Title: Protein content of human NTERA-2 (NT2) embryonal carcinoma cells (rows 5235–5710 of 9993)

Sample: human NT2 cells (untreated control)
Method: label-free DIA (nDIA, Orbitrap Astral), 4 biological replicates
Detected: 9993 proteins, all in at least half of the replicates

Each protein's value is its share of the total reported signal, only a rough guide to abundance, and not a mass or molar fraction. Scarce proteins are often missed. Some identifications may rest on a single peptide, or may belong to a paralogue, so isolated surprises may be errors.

Rank	Gene name	Accession	Share (ppm)	Found in
5235	GPN3	Q9UHW5	15	4/4
5236	POP7	O75817	15	4/4
5237	ASB3	Q9Y575	15	4/4
5238	ZNF532	Q9HCE3	15	4/4
5239	SEPTIN4	O43236	15	4/4
5240	DUSP22	Q9NRW4	15	4/4
5241	SIKE1	Q9BRV8	15	4/4
5242	CCDC91	Q7Z6B0	15	4/4
5243	CDH4	P55283	15	4/4
5244	MMP24	Q9Y5R2	15	4/4
5245	MTFR1L	Q9H019	15	4/4
5246	GTF2A2	P52657	15	4/4
5247	GSTM2	P28161	15	4/4
5248	CDC42SE2	Q9NRR3	15	4/4
5249	CNTNAP1	P78357	15	4/4
5250	BRAF	P15056	15	4/4
5251	GIGYF1	O75420	15	4/4
5252	EGLN1	Q9GZT9	15	4/4
5253	MIA2	Q96PC5	15	4/4
5254	ABCB6	Q9NP58	15	4/4
5255	TSEN54	Q7Z6J9	15	4/4
5256	TNIP1	Q15025	15	4/4
5257	ACSS3	Q9H6R3	15	4/4
5258	MTERF4	Q7Z6M4	15	4/4
5259	PHF21A	Q96BD5	15	4/4
5260	TRPT1	Q86TN4	15	4/4
5261	STX10	O60499	15	4/4
5262	SLC30A9	Q6PML9	15	4/4
5263	TBC1D22A	Q8WUA7	15	4/4
5264	FHL1	Q13642	15	4/4
5265	ISCU	Q9H1K1	15	4/4
5266	MX1	P20591	15	4/4
5267	DGKA	P23743	15	4/4
5268	RAB39B	Q96DA2	15	4/4
5269	ECHDC3	Q96DC8	15	4/4
5270	ZIC5	Q96T25	15	4/4
5271	CAMKK2	Q96RR4	15	4/4
5272	ZNF346	Q9UL40	15	4/4
5273	PLGRKT	Q9HBL7	15	4/4
5274	TEX30	Q5JUR7	15	4/4
5275	TNRC6C	Q9HCJ0	15	4/4
5276	EXT2	Q93063	15	4/4
5277	C2orf49	Q9BVC5	15	4/4
5278	ACAD11	Q709F0	15	4/4
5279	LRRC42	Q9Y546	15	4/4
5280	NUDT2	P50583	15	4/4
5281	FAT2	Q9NYQ8	15	4/4
5282	MRPL35	Q9NZE8	15	4/4
5283	NCOR1	O75376	15	4/4
5284	RXRB	P28702	15	4/4
5285	TRABD	Q9H4I3	15	4/4
5286	SH3BP1	Q9Y3L3	15	4/4
5287	MRPL51	Q4U2R6	15	4/4
5288	SP1	P08047	15	4/4
5289	TOP3B	O95985	15	4/4
5290	NOA1	Q8NC60	15	4/4
5291	EMC6	Q9BV81	15	4/4
5292	VARS2	Q5ST30	15	4/4
5293	RC3H1	Q5TC82	15	4/4
5294	FAM114A1	Q8IWE2	15	4/4
5295	DAB2IP	Q5VWQ8	15	4/4
5296	MTMR6	Q9Y217	15	4/4
5297	BBX	Q8WY36	15	4/4
5298	VTI1A	Q96AJ9	15	4/4
5299	LYZ	P61626	15	3/4
5300	BPHL	Q86WA6	15	4/4
5301	MT-ND5	P03915	15	4/4
5302	PRKCA	P17252	15	4/4
5303	SHFL	Q9NUL5	15	4/4
5304	LRCH4	O75427	15	4/4
5305	KIF3A	Q9Y496	15	4/4
5306	SOX21	Q9Y651	15	4/4
5307	RAB30	Q15771	15	4/4
5308	VPS53	Q5VIR6	15	4/4
5309	TRAPPC12	Q8WVT3	15	4/4
5310	OIP5	O43482	15	4/4
5311	TMEFF1	Q8IYR6	15	4/4
5312	FLCN	Q8NFG4	15	4/4
5313	MTARC2	Q969Z3	15	4/4
5314	METTL21A	Q8WXB1	15	4/4
5315	DNAH7	Q8WXX0	15	4/4
5316	GID8	Q9NWU2	15	4/4
5317	VPS41	P49754	15	4/4
5318	MED8	Q96G25	15	4/4
5319	FBXO7	Q9Y3I1	15	4/4
5320	ITM2B	Q9Y287	15	4/4
5321	TCF20	Q9UGU0	15	4/4
5322	NHSL2	Q5HYW2	15	4/4
5323	SPRY4	Q9C004	15	4/4
5324	TMEM135	Q86UB9	15	4/4
5325	DNAJB12	Q9NXW2	15	4/4
5326	RHBDF2	Q6PJF5	15	4/4
5327	ZNFX1	Q9P2E3	15	4/4
5328	PARP14	Q460N5	15	4/4
5329	TTPAL	Q9BTX7	15	4/4
5330	VMA12	Q8N511	15	4/4
5331	KDM4B	O94953	15	4/4
5332	IGFBP2	P18065	15	4/4
5333	ZNF830	Q96NB3	15	4/4
5334	CENPH	Q9H3R5	15	4/4
5335	EIF4EBP2	Q13542	15	4/4
5336	ARL5B	Q96KC2	15	4/4
5337	GALNS	P34059	15	4/4
5338	DTX2	Q86UW9	15	4/4
5339	MITD1	Q8WV92	15	4/4
5340	AAGAB	Q6PD74	15	4/4
5341	GALE	Q14376	15	4/4
5342	MYO10	Q9HD67	15	4/4
5343	AFAP1	Q8N556	15	4/4
5344	PGK2	P07205	15	4/4
5345	QPCTL	Q9NXS2	15	4/4
5346	KDM5C	P41229	15	4/4
5347	ARAP3	Q8WWN8	15	4/4
5348	VRK3	Q8IV63	15	4/4
5349	SIPA1L1	O43166	15	4/4
5350	FAT1	Q14517	15	4/4
5351	MACO1	Q8N5G2	15	4/4
5352	PI4K2B	Q8TCG2	15	4/4
5353	DHRS2	Q13268	15	4/4
5354	SHANK2	Q9UPX8	15	4/4
5355	SLC35A2	P78381	15	4/4
5356	PBX2	P40425	15	4/4
5357	ZNF574	Q6ZN55	15	4/4
5358	CCNL1	Q9UK58	15	4/4
5359	BNIP3	Q12983	14	4/4
5360	DIP2A	Q14689	14	4/4
5361	MGRN1	O60291	14	4/4
5362	CASTOR1	Q8WTX7	14	4/4
5363	SDHAF4	Q5VUM1	14	4/4
5364	ERCC5	P28715	14	4/4
5365	TUT1	Q9H6E5	14	4/4
5366	RHBDD2	Q6NTF9	14	4/4
5367	TMEM177	Q53S58	14	4/4
5368	ACSL1	P33121	14	4/4
5369	TPPP3	Q9BW30	14	4/4
5370	HSPA12A	O43301	14	4/4
5371	BRD8	Q9H0E9	14	4/4
5372	IP6K1	Q92551	14	4/4
5373	ZNF768	Q9H5H4	14	4/4
5374	COMMD9	Q9P000	14	4/4
5375	ISG20L2	Q9H9L3	14	4/4
5376	LGMN	Q99538	14	4/4
5377	CENPS	Q8N2Z9	14	4/4
5378	MTRR	Q9UBK8	14	4/4
5379	CASP7	P55210	14	4/4
5380	PTPRS	Q13332	14	4/4
5381	BRD9	Q9H8M2	14	4/4
5382	PCP4	P48539	14	4/4
5383	SMG9	Q9H0W8	14	4/4
5384	METTL2B	Q6P1Q9	14	4/4
5385	ZFC3H1	O60293	14	4/4
5386	ALG13	Q9NP73	14	4/4
5387	IGSF3	O75054	14	4/4
5388	GLT8D1	Q68CQ7	14	4/4
5389	ORC1	Q13415	14	4/4
5390	TEDC1	Q86SX3	14	4/4
5391	SFXN2	Q96NB2	14	4/4
5392	CABIN1	Q9Y6J0	14	4/4
5393	CCDC174	Q6PII3	14	4/4
5394	ITGA4	P13612	14	4/4
5395	TBC1D22B	Q9NU19	14	4/4
5396	PTPRG	P23470	14	4/4
5397	ZFYVE16	Q7Z3T8	14	4/4
5398	PRKAR1B	P31321	14	4/4
5399	APOOL	Q6UXV4	14	4/4
5400	TAMM41	Q96BW9	14	4/4
5401	NAXD	Q8IW45	14	4/4
5402	CKAP2L	Q8IYA6	14	4/4
5403	AKT2	P31751	14	4/4
5404	KNL1	Q8NG31	14	4/4
5405	MTMR1	Q13613	14	4/4
5406	RNF220	Q5VTB9	14	4/4
5407	NSL1	Q96IY1	14	4/4
5408	MPRIP	Q6WCQ1	14	4/4
5409	LGALS8	O00214	14	4/4
5410	SC5D	O75845	14	4/4
5411	COX7C	P15954	14	4/4
5412	BCAP29	Q9UHQ4	14	4/4
5413	USP42	Q9H9J4	14	4/4
5414	PANK3	Q9H999	14	4/4
5415	APOL2	Q9BQE5	14	4/4
5416	TIPIN	Q9BVW5	14	4/4
5417	NSMCE4A	Q9NXX6	14	4/4
5418	DVL3	Q92997	14	4/4
5419	POMK	Q9H5K3	14	4/4
5420	FAM120C	Q9NX05	14	4/4
5421	RREB1	Q92766	14	4/4
5422	NAB1	Q13506	14	4/4
5423	TRIM11	Q96F44	14	4/4
5424	SHROOM2	Q13796	14	4/4
5425	SLC1A4	P43007	14	4/4
5426	EML1	O00423	14	4/4
5427	RALGAPB	Q86X10	14	4/4
5428	CEP295	Q9C0D2	14	4/4
5429	CAPN6	Q9Y6Q1	14	4/4
5430	FIG4	Q92562	14	4/4
5431	PRKAB1	Q9Y478	14	4/4
5432	FZD2	Q14332	14	4/4
5433	SPECC1	Q5M775	14	4/4
5434	DOLK	Q9UPQ8	14	4/4
5435	ATP11C	Q8NB49	14	4/4
5436	ASPM	Q8IZT6	14	4/4
5437	CBX8	Q9HC52	14	4/4
5438	HERC5	Q9UII4	14	4/4
5439	PACS2	Q86VP3	14	4/4
5440	RAB28	P51157	14	4/4
5441	PASK	Q96RG2	14	4/4
5442	RIPOR1	Q6ZS17	14	4/4
5443	ZBTB10	Q96DT7	14	4/4
5444	SLC52A2	Q9HAB3	14	4/4
5445	BUB1	O43683	14	4/4
5446	PUS3	Q9BZE2	14	4/4
5447	DNAL4	O96015	14	4/4
5448	ELAVL2	Q12926	14	4/4
5449	MUTYH	Q9UIF7	14	4/4
5450	SURF1	Q15526	14	4/4
5451	RAP1GAP2	Q684P5	14	4/4
5452	TXNRD3	Q86VQ6	14	4/4
5453	CWF19L2	Q2TBE0	14	4/4
5454	POT1	Q9NUX5	14	4/4
5455	ZNF219	Q9P2Y4	14	4/4
5456	URGCP	Q8TCY9	14	4/4
5457	MAP2K7	O14733	14	4/4
5458	CRIP1	P50238	14	4/4
5459	CIAO2A	Q9H5X1	14	4/4
5460	TMEM256	Q8N2U0	14	4/4
5461	COQ3	Q9NZJ6	14	4/4
5462	MCOLN1	Q9GZU1	14	3/4
5463	ZNRF2	Q8NHG8	14	4/4
5464	GNB1L	Q9BYB4	14	4/4
5465	MVB12A	Q96EY5	14	4/4
5466	SERPING1	P05155	14	4/4
5467	PIP4K2A	P48426	14	4/4
5468	ITSN2	Q9NZM3	14	4/4
5469	STAT5B	P51692	14	4/4
5470	SMPDL3B	Q92485	14	4/4
5471	FAM120B	Q96EK7	14	4/4
5472	TSPAN9	O75954	14	4/4
5473	OGFOD3	Q6PK18	14	4/4
5474	HDAC3	O15379	14	4/4
5475	CASZ1	Q86V15	14	4/4
5476	GABPB2	Q8TAK5	14	4/4
5477	ELF2	Q15723	14	4/4
5478	WARS2	Q9UGM6	14	4/4
5479	GPSM1	Q86YR5	14	4/4
5480	FSAF1	Q8NDD1	14	4/4
5481	VPS37C	A5D8V6	14	4/4
5482	REPIN1	Q9BWE0	14	4/4
5483	ZNF280C	Q8ND82	14	4/4
5484	SKP2	Q13309	14	4/4
5485	TBC1D10B	Q4KMP7	14	4/4
5486	WDR47	O94967	14	4/4
5487	ZFYVE9	O95405	14	4/4
5488	DICER1	Q9UPY3	14	4/4
5489	PALS1	Q8N3R9	14	4/4
5490	WDR35	Q9P2L0	14	4/4
5491	COL4A2	P08572	14	4/4
5492	UBAP1	Q9NZ09	14	4/4
5493	NGRN	Q9NPE2	14	4/4
5494	FRYL	O94915	14	4/4
5495	GMEB2	Q9UKD1	14	4/4
5496	STK35	Q8TDR2	14	4/4
5497	C1GALT1	Q9NS00	14	4/4
5498	NOL4L	Q96MY1	14	4/4
5499	ATAD5	Q96QE3	14	4/4
5500	ARK2N	Q96B23	14	4/4
5501	ABL2	P42684	14	4/4
5502	MBTD1	Q05BQ5	14	4/4
5503	ACSF3	Q4G176	14	4/4
5504	CELF2	O95319	14	4/4
5505	DPY19L1	Q2PZI1	14	4/4
5506	KATNB1	Q9BVA0	14	4/4
5507	LMO7	Q8WWI1	14	4/4
5508	ITCH	Q96J02	14	4/4
5509	TRIT1	Q9H3H1	14	4/4
5510	PRKCE	Q02156	14	4/4
5511	EMB	Q6PCB8	14	4/4
5512	PNPLA4	P41247	14	4/4
5513	COMMD1	Q8N668	14	4/4
5514	B2M	P61769	14	4/4
5515	ZNF579	Q8NAF0	14	4/4
5516	RIOK2	Q9BVS4	14	4/4
5517	SINHCAF	Q9NP50	14	4/4
5518	RASA2	Q15283	14	4/4
5519	SHE	Q5VZ18	14	4/4
5520	GRN	P28799	14	4/4
5521	GPC2	Q8N158	14	4/4
5522	AGMAT	Q9BSE5	14	4/4
5523	ARLN	Q8WVX3	14	4/4
5524	SELENOT	P62341	14	4/4
5525	DMAC2L	Q99766	14	4/4
5526	SIRT5	Q9NXA8	14	4/4
5527	CMTM6	Q9NX76	14	4/4
5528	ATL1	Q8WXF7	14	4/4
5529	GPRIN1	Q7Z2K8	14	4/4
5530	ELMO1	Q92556	14	4/4
5531	RFK	Q969G6	14	4/4
5532	TEAD1	P28347	14	4/4
5533	FBXL19	Q6PCT2	14	4/4
5534	DCP1A	Q9NPI6	14	4/4
5535	RAB25	P57735	14	4/4
5536	CASC3	O15234	14	4/4
5537	CASP2	P42575	14	4/4
5538	DENND4C	Q5VZ89	14	4/4
5539	CNPY4	Q8N129	14	4/4
5540	CDK11A	Q9UQ88	14	4/4
5541	RIGI	O95786	13	4/4
5542	TXNIP	Q9H3M7	13	4/4
5543	EHHADH	Q08426	13	4/4
5544	MTMR4	Q9NYA4	13	4/4
5545	RNASEH1	O60930	13	4/4
5546	PCNT	O95613	13	4/4
5547	ZNF330	Q9Y3S2	13	4/4
5548	LPCAT4	Q643R3	13	4/4
5549	PRSS23	O95084	13	4/4
5550	RHPN2	Q8IUC4	13	4/4
5551	EMC10	Q5UCC4	13	4/4
5552	KHDRBS3	O75525	13	4/4
5553	CHPF	Q8IZ52	13	4/4
5554	CAPN15	O75808	13	4/4
5555	ESRP1	Q6NXG1	13	4/4
5556	FIRRM	Q9NSG2	13	4/4
5557	MAST2	Q6P0Q8	13	4/4
5558	CCDC90B	Q9GZT6	13	4/4
5559	DDA1	Q9BW61	13	4/4
5560	MIS18BP1	Q6P0N0	13	4/4
5561	DUSP11	O75319	13	4/4
5562	PRKD1	Q15139	13	4/4
5563	CLCN7	P51798	13	4/4
5564	WASHC3	Q9Y3C0	13	4/4
5565	FEZ2	Q9UHY8	13	4/4
5566	RBMX2	Q9Y388	13	4/4
5567	SLITRK5	O94991	13	4/4
5568	CLEC16A	Q2KHT3	13	4/4
5569	AGAP1	Q9UPQ3	13	4/4
5570	AXL	P30530	13	4/4
5571	UBE2L6	O14933	13	4/4
5572	SEPTIN3	Q9UH03	13	4/4
5573	TXN2	Q99757	13	4/4
5574	TMPPE	Q6ZT21	13	4/4
5575	PLCH1	Q4KWH8	13	4/4
5576	SYT2	Q8N9I0	13	4/4
5577	AMBRA1	Q9C0C7	13	4/4
5578	CBLB	Q13191	13	4/4
5579	CLDND1	Q9NY35	13	4/4
5580	KLF3	P57682	13	4/4
5581	MPDZ	O75970	13	4/4
5582	KIF16B	Q96L93	13	4/4
5583	CENPU	Q71F23	13	4/4
5584	MRTFB	Q9ULH7	13	4/4
5585	WDR81	Q562E7	13	4/4
5586	PPP1R21	Q6ZMI0	13	4/4
5587	RTKN	Q9BST9	13	4/4
5588	NUFIP1	Q9UHK0	13	4/4
5589	SRXN1	Q9BYN0	13	4/4
5590	METTL9	Q9H1A3	13	4/4
5591	GGT1	P19440	13	4/4
5592	ASXL2	Q76L83	13	4/4
5593	SYNJ2	O15056	13	4/4
5594	GOLM2	Q6P4E1	13	4/4
5595	MRTFA	Q969V6	13	4/4
5596	FAR2	Q96K12	13	4/4
5597	NPAT	Q14207	13	4/4
5598	SLC35F2	Q8IXU6	13	4/4
5599	KCT2	Q8NC54	13	4/4
5600	SNRNP35	Q16560	13	4/4
5601	CLMN	Q96JQ2	13	4/4
5602	TTC39C	Q8N584	13	4/4
5603	MELK	Q14680	13	4/4
5604	CASTOR2	A6NHX0	13	4/4
5605	BTRC	Q9Y297	13	4/4
5606	TRIAP1	O43715	13	4/4
5607	HJURP	Q8NCD3	13	4/4
5608	RPP25L	Q8N5L8	13	4/4
5609	AP1G2	O75843	13	4/4
5610	MANBA	O00462	13	4/4
5611	TRIM27	P14373	13	4/4
5612	TGDS	O95455	13	4/4
5613	WRN	Q14191	13	4/4
5614	ELP5	Q8TE02	13	4/4
5615	NFIC	P08651	13	4/4
5616	NR2C2AP	Q86WQ0	13	4/4
5617	CEP192	Q8TEP8	13	4/4
5618	MZT2A	Q6P582	13	4/4
5619	RMND5A	Q9H871	13	4/4
5620	GALC	P54803	13	4/4
5621	YBEY	P58557	13	4/4
5622	TMF1	P82094	13	4/4
5623	NAV2	Q8IVL1	13	4/4
5624	COG8	Q96MW5	13	4/4
5625	CHURC1	Q8WUH1	13	4/4
5626	DDX60	Q8IY21	13	4/4
5627	RAPH1	Q70E73	13	4/4
5628	SLC67A1	Q96BI1	13	4/4
5629	POLR2F	P61218	13	4/4
5630	TM7SF3	Q9NS93	13	4/4
5631	FAM133A	Q8N9E0	13	4/4
5632	BDH1	Q02338	13	4/4
5633	ABHD14B	Q96IU4	13	4/4
5634	CARMIL2	Q6F5E8	13	4/4
5635	TSPYL1	Q9H0U9	13	4/4
5636	COL26A1	Q96A83	13	4/4
5637	VMA22	Q96NT0	13	4/4
5638	KNSTRN	Q9Y448	13	4/4
5639	PIP4P1	Q86T03	13	4/4
5640	GPS2	Q13227	13	4/4
5641	ZFY	P08048	13	4/4
5642	PPCDC	Q96CD2	13	4/4
5643	PTS	Q03393	13	4/4
5644	CLCN2	P51788	13	4/4
5645	BCL9L	Q86UU0	13	4/4
5646	RAPGEF2	Q9Y4G8	13	4/4
5647	RABEP2	Q9H5N1	13	4/4
5648	HS2ST1	Q7LGA3	13	4/4
5649	DERL2	Q9GZP9	13	4/4
5650	BIRC2	Q13490	13	4/4
5651	UGCG	Q16739	13	4/4
5652	NOL8	Q76FK4	13	4/4
5653	CD109	Q6YHK3	13	4/4
5654	PAFAH2	Q99487	13	4/4
5655	EIF2D	P41214	13	4/4
5656	CNNM4	Q6P4Q7	13	4/4
5657	USP1	O94782	13	4/4
5658	PLCG2	P16885	13	4/4
5659	CDK6	Q00534	13	4/4
5660	SIAE	Q9HAT2	13	4/4
5661	TRIM5	Q9C035	13	4/4
5662	BLTP3A	Q6BDS2	13	4/4
5663	MIS18A	Q9NYP9	13	4/4
5664	TBC1D2B	Q9UPU7	13	4/4
5665	NUDT12	Q9BQG2	13	4/4
5666	MAP7	Q14244	13	4/4
5667	ARHGAP5	Q13017	13	4/4
5668	SKA2	Q8WVK7	13	4/4
5669	SLC12A7	Q9Y666	13	4/4
5670	FRMD8	Q9BZ67	13	4/4
5671	KIF3B	O15066	13	4/4
5672	MAP3K2	Q9Y2U5	13	4/4
5673	ZDHHC3	Q9NYG2	13	4/4
5674	RAB5IF	Q9BUV8	13	4/4
5675	GUF1	Q8N442	13	4/4
5676	IAH1	Q2TAA2	13	4/4
5677	KCMF1	Q9P0J7	13	4/4
5678	NEXN	Q0ZGT2	13	4/4
5679	LRIF1	Q5T3J3	13	4/4
5680	TSSC4	Q9Y5U2	13	4/4
5681	AVEN	Q9NQS1	13	4/4
5682	PRPF18	Q99633	13	4/4
5683	PHYH	O14832	13	4/4
5684	ARRB2	P32121	13	4/4
5685	NSRP1	Q9H0G5	13	4/4
5686	TSR3	Q9UJK0	13	4/4
5687	PIK3R1	P27986	13	4/4
5688	TSPAN14	Q8NG11	13	4/4
5689	GRPEL2	Q8TAA5	13	4/4
5690	CCNY	Q8ND76	13	4/4
5691	SYS1	Q8N2H4	13	4/4
5692	CDK17	Q00537	13	4/4
5693	ETFDH	Q16134	13	4/4
5694	FBXO30	Q8TB52	13	4/4
5695	PHKA1	P46020	13	4/4
5696	EVL	Q9UI08	13	4/4
5697	PPIP5K1	Q6PFW1	13	4/4
5698	FOXJ3	Q9UPW0	13	4/4
5699	KDM5A	P29375	13	4/4
5700	RMI1	Q9H9A7	13	4/4
5701	DYNC2I2	Q96EX3	13	4/4
5702	CLSPN	Q9HAW4	13	4/4
5703	KDM5D	Q9BY66	13	4/4
5704	TSEN2	Q8NCE0	13	4/4
5705	RAPGEF6	Q8TEU7	13	4/4
5706	AGPAT2	O15120	13	4/4
5707	ARB2A	Q8WUF8	13	4/4
5708	TRIM65	Q6PJ69	13	4/4
5709	GEMIN7	Q9H840	13	4/4
5710	GEMIN8	Q9NWZ8	13	4/4